anmK – Anhydro-N-acetylmuramic acid kinase, Proteus mirabilis [B4EWL8]

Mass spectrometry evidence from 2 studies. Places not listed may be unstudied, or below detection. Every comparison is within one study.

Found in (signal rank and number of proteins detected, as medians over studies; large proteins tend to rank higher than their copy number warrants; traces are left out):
- biofilm (Proteus mirabilis with Escherichia coli) — #1600 of 5300 (1 study)
- biofilm (Proteus mirabilis with Escherichia coli with Enterococcus faecalis) — #1600 of 5700 (1 study)
- biofilm (Proteus mirabilis with Enterococcus faecalis) — #1600 of 5000 (1 study)
- cultured cells — #940 of 1700 (1 study)